## Protein abundance in untreated rat H9c2 embryonic heart myoblasts (1 to 329 of 1646)

H9c2 is a catalogue cell line derived from embryonic rat heart ventricle. It grows as proliferating myoblasts that can be pushed toward muscle-like cells. These cells were grown without any nanoparticle exposure and served as the controls in a study of cerium oxide nanoparticles.

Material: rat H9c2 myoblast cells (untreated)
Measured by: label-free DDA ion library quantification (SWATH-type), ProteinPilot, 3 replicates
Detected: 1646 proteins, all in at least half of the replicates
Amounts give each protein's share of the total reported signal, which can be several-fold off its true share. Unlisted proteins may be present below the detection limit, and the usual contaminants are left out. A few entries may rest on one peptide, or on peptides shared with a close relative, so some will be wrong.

| Gene | Name | Share (%) |
| --- | --- | --- |
| Myh9 | Myosin-9 | 4 |
| Vim | Vimentin | 3.6 |
| Acta2 | Actin, aortic smooth muscle | 2.8 |
| Eef1a1 | Elongation factor 1-alpha 1 | 2.2 |
| Col1a1 | Collagen alpha-1(I) chain | 1.5 |
| Serpinh1 | Serpin H1 | 1.5 |
| Tagln | Transgelin | 1.4 |
| Actg1 | Actin, cytoplasmic 2 | 1.3 |
| Hspa8 | Heat shock cognate 71 kDa protein | 1.2 |
| Gapdh | Glyceraldehyde-3-phosphate dehydrogenase | 1.2 |
| Pdia3 | Protein disulfide-isomerase A3 | 1.1 |
| Pkm | Pyruvate kinase PKM | 1.1 |
| Eef2 | Elongation factor 2 | 1.1 |
| Hspa5 | Endoplasmic reticulum chaperone BiP | 1.1 |
| Plec | Plectin | 0.93 |
| Col1a2 | Collagen alpha-2(I) chain | 0.91 |
| Aldoa | Fructose-bisphosphate aldolase A | 0.88 |
| Anxa1 | Annexin A1 | 0.87 |
| Lgals1 | Galectin-1 | 0.79 |
| Flnc | Filamin-C | 0.74 |
| Actn1 | Alpha-actinin-1 | 0.73 |
| Cald1 | Non-muscle caldesmon | 0.73 |
| P4hb | Protein disulfide-isomerase | 0.7 |
| Ppia | Peptidyl-prolyl cis-trans isomerase A | 0.67 |
| Hsp90b1 | Endoplasmin | 0.67 |
| Myl6 | Myosin light polypeptide 6 | 0.65 |
| Vcl | Vinculin | 0.64 |
| Eno1 | Alpha-enolase | 0.58 |
| Hspd1 | 60 kDa heat shock protein, mitochondrial | 0.54 |
| Atp5f1b | ATP synthase F(1) complex catalytic subunit beta, mitochondrial | 0.51 |
| Rps3 | Small ribosomal subunit protein uS3 | 0.5 |
| Tagln2 | Transgelin-2 | 0.49 |
| Ldha | L-lactate dehydrogenase A chain | 0.48 |
| Hspb1 | Heat shock protein beta-1 | 0.47 |
| Actn4 | Alpha-actinin-4 | 0.46 |
| Tpm4 | Tropomyosin alpha-4 chain | 0.45 |
| Fhl1 | Four and a half LIM domains protein 1 | 0.42 |
| Lmna | Prelamin-A/C | 0.42 |
| Tubb5 | Tubulin beta-5 chain | 0.41 |
| Pdia6 | Protein disulfide-isomerase A6 | 0.4 |
| Cltc | Clathrin heavy chain 1 | 0.4 |
| Atp5f1a | ATP synthase F(1) complex subunit alpha, mitochondrial | 0.39 |
| Dync1h1 | Cytoplasmic dynein 1 heavy chain 1 | 0.38 |
| Vcp | Transitional endoplasmic reticulum ATPase | 0.38 |
| Col3a1 | Collagen alpha-1(III) chain | 0.37 |
| Myh10 | Myosin-10 | 0.37 |
| Nqo1 | NAD(P)H dehydrogenase [quinone] 1 | 0.37 |
| Pgk1 | Phosphoglycerate kinase 1 | 0.36 |
| H1-4 | Histone H1.4 | 0.36 |
| Ppib | Peptidyl-prolyl cis-trans isomerase B | 0.36 |
| Calr | Calreticulin | 0.36 |
| Gstp1 | Glutathione S-transferase P | 0.35 |
| Pdlim5 | PDZ and LIM domain protein 5 | 0.35 |
| Hsp90aa1 | Heat shock protein HSP 90-alpha | 0.34 |
| Tpi1 | Triosephosphate isomerase | 0.33 |
| Cfl1 | Cofilin-1 | 0.33 |
| Hsp90ab1 | Heat shock protein HSP 90-beta | 0.31 |
| Msn | Moesin | 0.31 |
| Pdlim7 | PDZ and LIM domain protein 7 | 0.31 |
| Anxa6 | Annexin A6 | 0.3 |
| Rps25 | Small ribosomal subunit protein eS25 | 0.3 |
| Rpl6 | Large ribosomal subunit protein eL6 | 0.29 |
| Rtn4 | Reticulon-4 | 0.29 |
| Hnrnpk | Heterogeneous nuclear ribonucleoprotein K | 0.28 |
| Niban1 | Protein Niban 1 | 0.28 |
| Eef1g | Elongation factor 1-gamma | 0.28 |
| Rps3a | Small ribosomal subunit protein eS1 | 0.28 |
| Psap | Prosaposin | 0.27 |
| Rpn1 | Dolichyl-diphosphooligosaccharide--protein glycosyltransferase subunit 1 | 0.27 |
| Cnn1 | Calponin-1 | 0.27 |
| Hspa9 | Stress-70 protein, mitochondrial | 0.27 |
| Prdx1 | Peroxiredoxin-1 | 0.27 |
| Eef1d | Elongation factor 1-delta | 0.27 |
| Rps6 | Small ribosomal subunit protein eS6 | 0.27 |
| Gsn | Gelsolin | 0.26 |
| Rack1 | Small ribosomal subunit protein RACK1 | 0.26 |
| Rps11 | Small ribosomal subunit protein uS17 | 0.26 |
| Pdia4 | Protein disulfide-isomerase A4 | 0.26 |
| Pdlim1 | PDZ and LIM domain protein 1 | 0.25 |
| Mdh2 | Malate dehydrogenase, mitochondrial | 0.25 |
| Rps13 | Small ribosomal subunit protein uS15 | 0.25 |
| Rpl7 | Large ribosomal subunit protein uL30 | 0.24 |
| Ran | GTP-binding nuclear protein Ran | 0.24 |
| Ywhaz | 14-3-3 protein zeta/delta | 0.24 |
| Hspe1 | 10 kDa heat shock protein, mitochondrial | 0.24 |
| Prdx2 | Peroxiredoxin-2 | 0.23 |
| Csrp1 | Cysteine and glycine-rich protein 1 | 0.23 |
| Dpysl3 | Dihydropyrimidinase-related protein 3 | 0.23 |
| Ncl | Nucleolin | 0.22 |
| Map4 | Microtubule-associated protein 4 | 0.22 |
| Rpl14 | Large ribosomal subunit protein eL14 | 0.22 |
| Pgd | 6-phosphogluconate dehydrogenase, decarboxylating | 0.22 |
| Snd1 | Staphylococcal nuclease domain-containing protein 1 | 0.22 |
| P4ha1 | Prolyl 4-hydroxylase subunit alpha-1 | 0.21 |
| Slc25a3 | Solute carrier family 25 member 3 | 0.21 |
| Anxa5 | Annexin A5 | 0.21 |
| Ywhaq | 14-3-3 protein theta | 0.21 |
| Akr1b1 | Aldo-keto reductase family 1 member B1 | 0.21 |
| Rplp0 | Large ribosomal subunit protein uL10 | 0.2 |
| Calm3 | Calmodulin-3 | 0.2 |
| Aars1 | Alanine--tRNA ligase, cytoplasmic | 0.2 |
| Rpsa | Small ribosomal subunit protein uS2 | 0.2 |
| S100a4 | Protein S100-A4 | 0.19 |
| Dstn | Destrin | 0.19 |
| Txn | Thioredoxin | 0.19 |
| Rpl7a | Large ribosomal subunit protein eL8 | 0.19 |
| Aldh9a1 | 4-trimethylaminobutyraldehyde dehydrogenase | 0.19 |
| Eif4a2 | Eukaryotic initiation factor 4A-II | 0.19 |
| Calu | Calumenin | 0.18 |
| Uba1 | Ubiquitin-like modifier-activating enzyme 1 | 0.18 |
| Cct3 | T-complex protein 1 subunit gamma | 0.18 |
| Rps9 | Small ribosomal subunit protein uS4 | 0.18 |
| Pls3 | Plastin-3 | 0.18 |
| Capn2 | Calpain-2 catalytic subunit | 0.18 |
| Rpl35 | Large ribosomal subunit protein uL29 | 0.18 |
| Tkt | Transketolase | 0.17 |
| Pgam1 | Phosphoglycerate mutase 1 | 0.17 |
| Rpl8 | Large ribosomal subunit protein uL2 | 0.17 |
| Aco2 | Aconitate hydratase, mitochondrial | 0.17 |
| Tpm1 | Tropomyosin alpha-1 chain | 0.17 |
| Akr1b7 | Aldo-keto reductase family 1 member B7 | 0.17 |
| Glud1 | Glutamate dehydrogenase 1, mitochondrial | 0.17 |
| Arhgdia | Rho GDP-dissociation inhibitor 1 | 0.17 |
| Anxa2 | Annexin A2 | 0.17 |
| Rps8 | Small ribosomal subunit protein eS8 | 0.16 |
| Rlc-a | Myosin regulatory light chain RLC-A | 0.16 |
| Got2 | Aspartate aminotransferase, mitochondrial | 0.16 |
| Rps2 | Small ribosomal subunit protein uS5 | 0.16 |
| Hsph1 | Heat shock protein 105 kDa | 0.16 |
| Rpl3 | Large ribosomal subunit protein uL3 | 0.16 |
| Rpl13 | Large ribosomal subunit protein eL13 | 0.16 |
| Itgb1 | Integrin beta-1 | 0.16 |
| Rpl18 | Large ribosomal subunit protein eL18 | 0.16 |
| Ywhag | 14-3-3 protein gamma | 0.16 |
| Slc25a4 | ADP/ATP translocase 1 | 0.16 |
| Dbn1 | Drebrin | 0.16 |
| Npm1 | Nucleophosmin | 0.16 |
| Canx | Calnexin | 0.16 |
| Hnrnpu | Heterogeneous nuclear ribonucleoprotein U | 0.15 |
| Rpl5 | Large ribosomal subunit protein uL18 | 0.15 |
| Rpl4 | Large ribosomal subunit protein uL4 | 0.15 |
| Sod1 | Superoxide dismutase [Cu-Zn] | 0.15 |
| Rps5 | Small ribosomal subunit protein uS7 | 0.15 |
| Rplp2 | Large ribosomal subunit protein P2 | 0.15 |
| Rpl26 | Large ribosomal subunit protein uL24 | 0.15 |
| Cct2 | T-complex protein 1 subunit beta | 0.15 |
| Stip1 | Stress-induced-phosphoprotein 1 | 0.15 |
| Gdi2 | Rab GDP dissociation inhibitor beta | 0.15 |
| Atic | Bifunctional purine biosynthesis protein ATIC | 0.15 |
| Lasp1 | LIM and SH3 domain protein 1 | 0.15 |
| Sec31a | Protein transport protein Sec31A | 0.15 |
| Tubb4b | Tubulin beta-4B chain | 0.15 |
| Rps7 | Small ribosomal subunit protein eS7 | 0.15 |
| Rps20 | Small ribosomal subunit protein uS10 | 0.14 |
| Rps4x | Small ribosomal subunit protein eS4 | 0.14 |
| Hdlbp | Vigilin | 0.14 |
| Rpl27a | Large ribosomal subunit protein uL15 | 0.14 |
| Hnrnpa2b1 | Heterogeneous nuclear ribonucleoproteins A2/B1 | 0.14 |
| Hspa4 | Heat shock 70 kDa protein 4 | 0.14 |
| Atp2a2 | Sarcoplasmic/endoplasmic reticulum calcium ATPase 2 | 0.14 |
| Hnrnpm | Heterogeneous nuclear ribonucleoprotein M | 0.14 |
| Lima1 | LIM domain and actin-binding protein 1 | 0.14 |
| Rpl23 | Large ribosomal subunit protein uL14 | 0.14 |
| Lrrc59 | Leucine-rich repeat-containing protein 59 | 0.14 |
| Actr3 | Actin-related protein 3 | 0.14 |
| Cand1 | Cullin-associated NEDD8-dissociated protein 1 | 0.13 |
| Myl9 | Myosin regulatory light polypeptide 9 | 0.13 |
| Wdr1 | WD repeat-containing protein 1 | 0.13 |
| Cct4 | T-complex protein 1 subunit delta | 0.13 |
| Vat1 | Synaptic vesicle membrane protein VAT-1 homolog | 0.13 |
| Ywhae | 14-3-3 protein epsilon | 0.13 |
| Pabpc1 | Polyadenylate-binding protein 1 | 0.13 |
| Ca3 | Carbonic anhydrase 3 | 0.13 |
| Rpl17 | Large ribosomal subunit protein uL22 | 0.13 |
| Rcn3 | Reticulocalbin-3 | 0.13 |
| Pa2g4 | Proliferation-associated protein 2G4 | 0.13 |
| Col5a1 | Collagen alpha-1(V) chain | 0.13 |
| Rpl23a | Large ribosomal subunit protein uL23 | 0.13 |
| Nes | Nestin | 0.12 |
| Rps19 | Small ribosomal subunit protein eS19 | 0.12 |
| Aldh2 | Aldehyde dehydrogenase, mitochondrial | 0.12 |
| Fasn | Fatty acid synthase | 0.12 |
| Hmgb1 | High mobility group protein B1 | 0.12 |
| Marcks | Myristoylated alanine-rich C-kinase substrate | 0.12 |
| Rps16 | Small ribosomal subunit protein uS9 | 0.12 |
| Lamp1 | Lysosome-associated membrane glycoprotein 1 | 0.12 |
| Nucb2 | Nucleobindin-2 | 0.12 |
| Mdh1 | Malate dehydrogenase, cytoplasmic | 0.12 |
| Ptma | Prothymosin alpha | 0.12 |
| Rps28 | Small ribosomal subunit protein eS28 | 0.12 |
| Vdac1 | Non-selective voltage-gated ion channel VDAC1 | 0.12 |
| Pebp1 | Phosphatidylethanolamine-binding protein 1 | 0.12 |
| Taldo1 | Transaldolase | 0.12 |
| S100a6 | Protein S100-A6 | 0.12 |
| Fkbp9 | Peptidyl-prolyl cis-trans isomerase FKBP9 | 0.11 |
| Idh2 | Isocitrate dehydrogenase [NADP], mitochondrial | 0.11 |
| Rps18 | Small ribosomal subunit protein uS13 | 0.11 |
| Rpl11 | Large ribosomal subunit protein uL5 | 0.11 |
| Cat | Catalase | 0.11 |
| Slc25a5 | ADP/ATP translocase 2 | 0.11 |
| Lpp | Lipoma-preferred partner homolog | 0.11 |
| Sptan1 | Spectrin alpha chain, non-erythrocytic 1 | 0.11 |
| Rpl12 | Large ribosomal subunit protein uL11 | 0.11 |
| Sparc | SPARC | 0.11 |
| Trim28 | Transcription intermediary factor 1-beta | 0.11 |
| Nono | Non-POU domain-containing octamer-binding protein | 0.11 |
| G6pdx | Glucose-6-phosphate 1-dehydrogenase | 0.11 |
| Copb1 | Coatomer subunit beta | 0.11 |
| Eif5a | Eukaryotic translation initiation factor 5A-1 | 0.11 |
| Cap1 | Adenylyl cyclase-associated protein 1 | 0.11 |
| Cycs | Cytochrome c, somatic | 0.11 |
| Rpl24 | Large ribosomal subunit protein eL24 | 0.11 |
| Ddx1 | ATP-dependent RNA helicase DDX1 | 0.11 |
| Gdi1 | Rab GDP dissociation inhibitor alpha | 0.1 |
| Eif2s3 | Eukaryotic translation initiation factor 2 subunit 3, X-linked | 0.1 |
| Rpl10a | Large ribosomal subunit protein uL1 | 0.1 |
| Fn1 | Fibronectin | 0.1 |
| Dpp3 | Dipeptidyl peptidase 3 | 0.1 |
| Gars1 | Glycine--tRNA ligase | 0.1 |
| Cavin1 | Caveolae-associated protein 1 | 0.1 |
| Rpl15 | Large ribosomal subunit protein eL15 | 0.1 |
| Rpn2 | Dolichyl-diphosphooligosaccharide--protein glycosyltransferase subunit 2 | 0.1 |
| Rpl34 | Large ribosomal subunit protein eL34 | 0.1 |
| Rps26 | Small ribosomal subunit protein eS26 | 0.1 |
| Rnh1 | Ribonuclease inhibitor | 0.1 |
| Atp1a1 | Sodium/potassium-transporting ATPase subunit alpha-1 | 0.099 |
| Phb1 | Prohibitin 1 | 0.099 |
| Esyt1 | Extended synaptotagmin-1 | 0.099 |
| Uggt1 | UDP-glucose:glycoprotein glucosyltransferase 1 | 0.099 |
| Rnpep | Aminopeptidase B | 0.099 |
| Tuba4a | Tubulin alpha-4A chain | 0.098 |
| Glg1 | Golgi apparatus protein 1 | 0.098 |
| Pfn1 | Profilin-1 | 0.097 |
| Hyou1 | Hypoxia up-regulated protein 1 | 0.097 |
| Immt | MICOS complex subunit Mic60 | 0.096 |
| Ddost | Dolichyl-diphosphooligosaccharide--protein glycosyltransferase 48 kDa subunit | 0.096 |
| Ctsb | Cathepsin B | 0.096 |
| Eif2s1 | Eukaryotic translation initiation factor 2 subunit 1 | 0.096 |
| Tcp1 | T-complex protein 1 subunit alpha | 0.095 |
| Ahcy | Adenosylhomocysteinase | 0.095 |
| Hnrnpa1 | Heterogeneous nuclear ribonucleoprotein A1 | 0.093 |
| Ehd2 | EH domain-containing protein 2 | 0.093 |
| Septin7 | Septin-7 | 0.091 |
| Akr1a1 | Aldo-keto reductase family 1 member A1 | 0.09 |
| Rps21 | Small ribosomal subunit protein eS21 | 0.088 |
| Hnrnpa3 | Heterogeneous nuclear ribonucleoprotein A3 | 0.088 |
| Kpnb1 | Importin subunit beta-1 | 0.087 |
| Tars1 | Threonine--tRNA ligase 1, cytoplasmic | 0.086 |
| Ncam1 | Neural cell adhesion molecule 1 | 0.086 |
| Kif5b | Kinesin-1 heavy chain | 0.086 |
| Rac1 | Ras-related C3 botulinum toxin substrate 1 | 0.086 |
| Fkbp1a | Peptidyl-prolyl cis-trans isomerase FKBP1A | 0.085 |
| Cct5 | T-complex protein 1 subunit epsilon | 0.085 |
| Set | Protein SET | 0.085 |
| Rpl30 | Large ribosomal subunit protein eL30 | 0.084 |
| Rpl22 | Large ribosomal subunit protein eL22 | 0.084 |
| Rps12 | Small ribosomal subunit protein eS12 | 0.084 |
| Dars1 | Aspartate--tRNA ligase, cytoplasmic | 0.084 |
| Rps27a | Ubiquitin-ribosomal protein eS31 fusion protein | 0.084 |
| Sec61a1 | Protein transport protein Sec61 subunit alpha isoform 1 | 0.083 |
| Palld | Palladin | 0.082 |
| Vars1 | Valine--tRNA ligase | 0.081 |
| Eif3c | Eukaryotic translation initiation factor 3 subunit C | 0.081 |
| Rps15a | Small ribosomal subunit protein uS8 | 0.081 |
| Rps14 | Small ribosomal subunit protein uS11 | 0.081 |
| Prmt1 | Protein arginine N-methyltransferase 1 | 0.081 |
| Actr2 | Actin-related protein 2 | 0.08 |
| Arpc2 | Actin-related protein 2/3 complex subunit 2 | 0.08 |
| Rpl31 | Large ribosomal subunit protein eL31 | 0.079 |
| H1-5 | Histone H1.5 | 0.079 |
| Cnn3 | Calponin-3 | 0.078 |
| Hnrnpd | Heterogeneous nuclear ribonucleoprotein D0 | 0.078 |
| Rab6a | Ras-related protein Rab-6A | 0.078 |
| Rars1 | Arginine--tRNA ligase, cytoplasmic | 0.078 |
| Khsrp | Far upstream element-binding protein 2 | 0.077 |
| Psmd2 | 26S proteasome non-ATPase regulatory subunit 2 | 0.077 |
| Tpp2 | Tripeptidyl-peptidase 2 | 0.077 |
| Capzb | F-actin-capping protein subunit beta | 0.075 |
| Ppp1r12a | Protein phosphatase 1 regulatory subunit 12A | 0.075 |
| St13 | Hsc70-interacting protein | 0.074 |
| Eif3b | Eukaryotic translation initiation factor 3 subunit B | 0.074 |
| Tpm3 | Tropomyosin alpha-3 chain | 0.073 |
| Arf1 | ADP-ribosylation factor 1 | 0.073 |
| Tmpo | Lamina-associated polypeptide 2, isoform beta | 0.072 |
| Rab11b | Ras-related protein Rab-11B | 0.072 |
| Copg1 | Coatomer subunit gamma-1 | 0.072 |
| Ap2a2 | AP-2 complex subunit alpha-2 | 0.072 |
| Clic4 | Chloride intracellular channel protein 4 | 0.071 |
| Myo1c | Unconventional myosin-Ic | 0.07 |
| Srsf2 | Serine/arginine-rich splicing factor 2 | 0.07 |
| Prdx5 | Peroxiredoxin-5, mitochondrial | 0.07 |
| Csrp2 | Cysteine and glycine-rich protein 2 | 0.07 |
| Oat | Ornithine aminotransferase, mitochondrial | 0.069 |
| Dctn2 | Dynactin subunit 2 | 0.069 |
| Lta4h | Leukotriene A-4 hydrolase | 0.068 |
| Nedd4 | E3 ubiquitin-protein ligase NEDD4 | 0.068 |
| Eif3e | Eukaryotic translation initiation factor 3 subunit E | 0.068 |
| Sars1 | Serine--tRNA ligase, cytoplasmic | 0.068 |
| Dpp7 | Dipeptidyl peptidase 2 | 0.067 |
| Gpi | Glucose-6-phosphate isomerase | 0.067 |
| Rpl13a | Large ribosomal subunit protein uL13 | 0.067 |
| Rpl32 | Large ribosomal subunit protein eL32 | 0.067 |
| Psma7 | Proteasome subunit alpha type-7 | 0.067 |
| Clic1 | Chloride intracellular channel protein 1 | 0.066 |
| Tes | Testin | 0.066 |
| Psmc3 | 26S proteasome regulatory subunit 6A | 0.066 |
| Septin11 | Septin-11 | 0.066 |
| Hsd17b12 | Very-long-chain 3-oxoacyl-CoA reductase | 0.066 |
| Hmgcs1 | Hydroxymethylglutaryl-CoA synthase, cytoplasmic | 0.064 |
| Ywhah | 14-3-3 protein eta | 0.064 |
| Psmd1 | 26S proteasome non-ATPase regulatory subunit 1 | 0.064 |
| Basp1 | Brain acid soluble protein 1 | 0.063 |
| Copb2 | Coatomer subunit beta' | 0.063 |
| Gstm2 | Glutathione S-transferase Mu 2 | 0.063 |
| Ldhb | L-lactate dehydrogenase B chain | 0.063 |
| Vapa | Vesicle-associated membrane protein-associated protein A | 0.062 |
| Cyb5r3 | NADH-cytochrome b5 reductase 3 | 0.062 |
| Phb2 | Prohibitin-2 | 0.062 |
| Mfge8 | Lactadherin | 0.062 |
| Rpl35a | Large ribosomal subunit protein eL33 | 0.061 |
| Arcn1 | Coatomer subunit delta | 0.061 |
| Rap1b | Ras-related protein Rap-1b | 0.061 |
| Psmc2 | 26S proteasome regulatory subunit 7 | 0.06 |
| Ola1 | Obg-like ATPase 1 | 0.06 |
| Psmc5 | 26S proteasome regulatory subunit 8 | 0.059 |
| Capns1 | Calpain small subunit 1 | 0.059 |
| Plod2 | Procollagen-lysine,2-oxoglutarate 5-dioxygenase 2 | 0.059 |
| Phgdh | D-3-phosphoglycerate dehydrogenase | 0.058 |
| Cs | Citrate synthase, mitochondrial | 0.057 |

The most abundant proteins are cytoskeletal and contractile-apparatus components typical of proliferating mesenchymal cells: non-muscle myosin-9, vimentin, smooth-muscle actin, transgelin and caldesmon. Alongside them are ER chaperones and type I collagen chains. Muscle-lineage proteins such as filamin-C and FHL1 are also prominent, consistent with a myoblast rather than a mature cardiomyocyte state.